Title: cndp1 (Uncharacterized protein LOC619255 precursor), Danio rerio

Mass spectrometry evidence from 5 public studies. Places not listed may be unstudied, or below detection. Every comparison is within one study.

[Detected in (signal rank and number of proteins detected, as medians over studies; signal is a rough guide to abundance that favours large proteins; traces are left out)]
larva: #650 of 6000 (1 study)
eye: #350 of 560 (1 study)
embryo: #860 of 1500 (1 study)
sperm: #1600 of 4700 (1 study)
atrium: #2400 of 5300 (1 study)
ventricle: #3300 of 5000 (1 study)